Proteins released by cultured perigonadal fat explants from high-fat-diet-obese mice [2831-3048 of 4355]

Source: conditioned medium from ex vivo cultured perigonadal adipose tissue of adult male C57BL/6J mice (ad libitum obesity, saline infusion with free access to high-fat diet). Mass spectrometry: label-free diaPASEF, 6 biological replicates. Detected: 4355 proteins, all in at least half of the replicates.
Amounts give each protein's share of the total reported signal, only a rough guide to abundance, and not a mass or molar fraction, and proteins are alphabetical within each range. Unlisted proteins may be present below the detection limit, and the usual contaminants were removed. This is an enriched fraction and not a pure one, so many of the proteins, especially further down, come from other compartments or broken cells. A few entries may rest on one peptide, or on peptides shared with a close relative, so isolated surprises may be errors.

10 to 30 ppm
symbol,name
Abca4,Retinal-specific phospholipid-transporting ATPase ABCA4
Acap2,"Arf-GAP with coiled-coil, ANK repeat and PH domain-containing protein 2"
Acsf3,"Malonate--CoA ligase ACSF3, mitochondrial"
Adgrg2,Adhesion G-protein coupled receptor G2
Akap13,A-kinase anchor protein 13
Aldh4a1,"Delta-1-pyrroline-5-carboxylate dehydrogenase, mitochondrial"
Anpep,Aminopeptidase N
Anxa3,Annexin A3
Aprt,Adenine phosphoribosyltransferase
Arfgef2,Brefeldin A-inhibited guanine nucleotide-exchange protein 2
Arhgap18,Rho GTPase-activating protein 18
Ark2n,Protein ARK2N
Arl6ip5,PRA1 family protein 3
Asap1,"Arf-GAP with SH3 domain, ANK repeat and PH domain-containing protein 1"
Aspscr1,Tether containing UBX domain for GLUT4
Atp2b1,Plasma membrane calcium-transporting ATPase 1
Atxn2l,Ataxin-2-like protein
Bad,Bcl2-associated agonist of cell death
Bche,Cholinesterase
Bcl7b,B-cell CLL/lymphoma 7 protein family member B
Bloc1s2,Biogenesis of lysosome-related organelles complex 1 subunit 2
Bloc1s3,Biogenesis of lysosome-related organelles complex 1 subunit 3
Bloc1s5,Biogenesis of lysosome-related organelles complex 1 subunit 5
Bnip3,BCL2/adenovirus E1B 19 kDa protein-interacting protein 3
Cbx5,Chromobox protein homolog 5
Ccdc50,Coiled-coil domain-containing protein 50
Ccs,Copper chaperone for superoxide dismutase
Cdc42ep1,Cdc42 effector protein 1
Cdh1,Cadherin-1
Ces2e,Pyrethroid hydrolase Ces2e
Chmp4b,Charged multivesicular body protein 4b
Clca3a1,Calcium-activated chloride channel regulator 3A-1
Clcc1,Chloride channel CLIC-like protein 1
Cmas,N-acylneuraminate cytidylyltransferase
Cnot3,CCR4-NOT transcription complex subunit 3
Coa5,Cytochrome c oxidase assembly factor 5
Coa7,Cytochrome c oxidase assembly factor 7
Colec12,Collectin-12
Cops7b,COP9 signalosome complex subunit 7b
Cox4i1,"Cytochrome c oxidase subunit 4 isoform 1, mitochondrial"
Crbn,Protein cereblon
Cryzl1,Quinone oxidoreductase-like protein 1
Csnk2a1,Casein kinase II subunit alpha
Ctbs,Di-N-acetylchitobiase
Ctdsp1,Carboxy-terminal domain RNA polymerase II polypeptide A small phosphatase 1
Cul2,Cullin-2
Cuzd1,CUB and zona pellucida-like domain-containing protein 1
Cyct,"Cytochrome c, testis-specific"
Cyp20a1,Cytochrome P450 20A1
Cyp4v2,Cytochrome P450 4V2
Dbn1,Drebrin
Ddrgk1,DDRGK domain-containing protein 1
Dennd10,DENN domain-containing protein 10
Deptor,DEP domain-containing mTOR-interacting protein
Derl1,Derlin-1
Dnajc9,DnaJ homolog subfamily C member 9
Dph5,Diphthine methyl ester synthase
Dysf,Dysferlin
Ecpas,Proteasome adapter and scaffold protein ECM29
Eif2b2,Translation initiation factor eIF2B subunit beta
Enpp2,Autotaxin
Ephb4,Ephrin type-B receptor 4
Etfrf1,Electron transfer flavoprotein regulatory factor 1
Evl,Ena/VASP-like protein
Exosc2,Exosome complex component RRP4
Farsa,Phenylalanine--tRNA ligase alpha subunit
Fbn1,Fibrillin-1
Fez2,Fasciculation and elongation protein zeta-2
Fhod1,FH1/FH2 domain-containing protein 1
Fkbp15,FK506-binding protein 15
Flii,Protein flightless-1 homolog
Flrt2,Leucine-rich repeat transmembrane protein FLRT2
Gak,Cyclin-G-associated kinase
Gar1,H/ACA ribonucleoprotein complex subunit 1
Gas7,Growth arrest-specific protein 7
Gcc2,GRIP and coiled-coil domain-containing protein 2
Get4,Golgi to ER traffic protein 4 homolog
Gmppa,Mannose-1-phosphate guanylyltransferase regulatory subunit alpha
Gna13,Guanine nucleotide-binding protein subunit alpha-13
Gnai3,Guanine nucleotide-binding protein G(i) subunit alpha-3
Golga4,Golgin subfamily A member 4
Golga5,Golgin subfamily A member 5
Gon7,EKC/KEOPS complex subunit GON7
Gpn1,GPN-loop GTPase 1
Grcc10,Protein C10
Gtf2a1,Transcription initiation factor IIA subunit 1
Gtf2f2,General transcription factor IIF subunit 2
H2-Aa,"H-2 class II histocompatibility antigen, A-B alpha chain"
H2-Ab1,"H-2 class II histocompatibility antigen, A beta chain"
Haao,"3-hydroxyanthranilate 3,4-dioxygenase"
Hacl1,2-hydroxyacyl-CoA lyase 1
Hk3,Hexokinase-3
Hnrnpa0,Heterogeneous nuclear ribonucleoprotein A0
Hycc1,Hyccin
Ifitm2,Interferon-induced transmembrane protein 2
Igf2,Insulin-like growth factor 2
Inf2,Inverted formin-2
Inppl1,"Phosphatidylinositol 3,4,5-trisphosphate 5-phosphatase 2"
Itgb1,Integrin beta-1
Kif1c,Kinesin-like protein KIF1C
Lemd2,LEM domain-containing protein 2
Lipa,Lysosomal acid lipase/cholesteryl ester hydrolase
Loxl1,Lysyl oxidase homolog 1
Lrrn4cl,LRRN4 C-terminal-like protein
Lsm14a,Protein LSM14 homolog A
Lyrm4,LYR motif-containing protein 4
Man2b2,Epididymis-specific alpha-mannosidase
Minpp1,Multiple inositol polyphosphate phosphatase 1
Mix23,Protein MIX23
Mrps27,Small ribosomal subunit protein mS27
Mrrf,"Ribosome-recycling factor, mitochondrial"
Mtfr1l,Mitochondrial fission regulator 1-like
Mthfr,Methylenetetrahydrofolate reductase (NADPH)
Mtr,Methionine synthase
Mtres1,Mitochondrial transcription rescue factor 1
Myd88,Myeloid differentiation primary response protein MyD88
Myef2,Myelin expression factor 2
Naa50,N-alpha-acetyltransferase 50
Natd1,Protein NATD1
Ncf2,Neutrophil cytosol factor 2
Ngly1,Peptide-N(4)-(N-acetyl-beta-glucosaminyl)asparagine amidase
Nhp2,H/ACA ribonucleoprotein complex subunit 2
Nucb2,Nucleobindin-2
Nudt13,"NAD(P)H pyrophosphatase NUDT13, mitochondrial"
Nup98,Nuclear pore complex protein Nup98-Nup96
Pacs2,Phosphofurin acidic cluster sorting protein 2
Pde6d,"Retinal rod rhodopsin-sensitive cGMP 3',5'-cyclic phosphodiesterase subunit delta"
Pgk2,Phosphoglycerate kinase 2
Pgm2l1,"Glucose 1,6-bisphosphate synthase"
Phb1,Prohibitin 1
Pik3ca,"Phosphatidylinositol 4,5-bisphosphate 3-kinase catalytic subunit alpha isoform"
Pip5k1c,Phosphatidylinositol 4-phosphate 5-kinase type-1 gamma
Pkn2,Serine/threonine-protein kinase N2
Plac9,Placenta-specific protein 9
Plat,Tissue-type plasminogen activator
Plbd1,Phospholipase B-like 1
Pnn,Pinin
Polr2g,DNA-directed RNA polymerase II subunit RPB7
Pon3,Serum paraoxonase/lactonase 3
Ppie,Peptidyl-prolyl cis-trans isomerase E
Ppif,"Peptidyl-prolyl cis-trans isomerase F, mitochondrial"
Ppp1r18,Phostensin
Ppp1r21,Protein phosphatase 1 regulatory subunit 21
Ppp2r5b,Serine/threonine-protein phosphatase 2A 56 kDa regulatory subunit beta isoform
Prcp,Lysosomal Pro-X carboxypeptidase
Prpsap1,Phosphoribosyl pyrophosphate synthase-associated protein 1
Prrc2a,Protein PRRC2A
Pspc1,Paraspeckle component 1
Ptprf,Receptor-type tyrosine-protein phosphatase F
Pxn,Paxillin
Rab11fip5,Rab11 family-interacting protein 5
Rab34,Ras-related protein Rab-34
Rabggtb,Geranylgeranyl transferase type-2 subunit beta
Rae1,mRNA export factor
Ranbp9,Ran-binding protein 9
Rasa3,Ras GTPase-activating protein 3
Raver1,Ribonucleoprotein PTB-binding 1
Rb1cc1,RB1-inducible coiled-coil protein 1
Rbm39,RNA-binding protein 39
Rbpms,RNA-binding protein with multiple splicing
Reps1,RalBP1-associated Eps domain-containing protein 1
Retreg3,Reticulophagy regulator 3
Rflnb,Refilin-B
Rhob,Rho-related GTP-binding protein RhoB
Ripk1,Receptor-interacting serine/threonine-protein kinase 1
Rras2,Ras-related protein R-Ras2
Scpep1,Retinoid-inducible serine carboxypeptidase
Sdc4,Syndecan-4
Sdhd,"Succinate dehydrogenase [ubiquinone] cytochrome b small subunit, mitochondrial"
Selenom,Selenoprotein M
Sema7a,Semaphorin-7A
Senp8,Sentrin-specific protease 8
Sh3pxd2b,SH3 and PX domain-containing protein 2B
Shisa5,Protein shisa-5
Shoc2,Leucine-rich repeat protein SHOC-2
Sipa1,Signal-induced proliferation-associated protein 1
Slc25a5,ADP/ATP translocase 2
Slc9a1,Sodium/hydrogen exchanger 1
Snrpb2,U2 small nuclear ribonucleoprotein B''
Snx7,Sorting nexin-7
Sorbs3,Vinexin
Sowahc,Ankyrin repeat domain-containing protein SOWAHC
Srrm2,Serine/arginine repetitive matrix protein 2
Ssrp1,FACT complex subunit SSRP1
Stam2,Signal transducing adapter molecule 2
Stat3,Signal transducer and activator of transcription 3
Supt16h,FACT complex subunit SPT16
Tacc2,Transforming acidic coiled-coil-containing protein 2
Tardbp,TAR DNA-binding protein 43
Tbc1d5,TBC1 domain family member 5
Thg1l,Probable tRNA(His) guanylyltransferase
Thsd7a,Thrombospondin type-1 domain-containing protein 7A
Tmf1,TATA element modulatory factor
Tnfrsf1a,Tumor necrosis factor receptor superfamily member 1A
Tor1aip2,Torsin-1A-interacting protein 2
Tra2b,Transformer-2 protein homolog beta
Tradd,Tumor necrosis factor receptor type 1-associated DEATH domain protein
Tsr2,Pre-rRNA-processing protein TSR2 homolog
Tst,Thiosulfate sulfurtransferase
Ttc1,Tetratricopeptide repeat protein 1
Ttc39c,Tetratricopeptide repeat protein 39C
Tuba1c,Tubulin alpha-1C chain
Tubb3,Tubulin beta-3 chain
Ube2q1,Ubiquitin-conjugating enzyme E2 Q1
Ubl4a,Ubiquitin-like protein 4A
Uckl1,Uridine-cytidine kinase-like 1
Upk3b,Uroplakin-3b
Usp8,Ubiquitin carboxyl-terminal hydrolase 8
Vegfa,"Vascular endothelial growth factor A, long form"
Vnn1,Pantetheinase
Vps28,Vacuolar protein sorting-associated protein 28 homolog
Vti1a,Vesicle transport through interaction with t-SNAREs homolog 1A
Washc3,WASH complex subunit 3
Wasl,Actin nucleation-promoting factor WASL
Yap1,Transcriptional coactivator YAP1
Yif1b,Protein YIF1B
Yipf3,Protein YIPF3
Zng1,Zinc-regulated GTPase metalloprotein activator 1